ddx21, RNA helicase in Danio rerio

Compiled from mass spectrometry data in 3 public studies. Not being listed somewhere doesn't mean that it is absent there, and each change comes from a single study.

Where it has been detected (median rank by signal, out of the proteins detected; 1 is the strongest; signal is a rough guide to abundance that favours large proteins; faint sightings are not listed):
- PAC2 cells: no. 700 of 6400 (1 study)
- larval trunk: no. 1600 of 5700 (1 study)
- liver: no. 3200 of 5200 (1 study)

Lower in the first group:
- day 14 (stationary phase) vs day 8 (exponential phase) [zebrafish PAC2 embryonic cell line cultured cells]: 2.1x (n=4)
- day 28 (late stationary phase) vs day 4 (early exponential phase) [zebrafish PAC2 embryonic cell line cultured cells]: 3.3x (n=3)
- day 18 (early stationary phase) vs day 7 (mid-exponential phase) [zebrafish PAC2 embryonic cell line cultured cells]: 3.5x (n=3)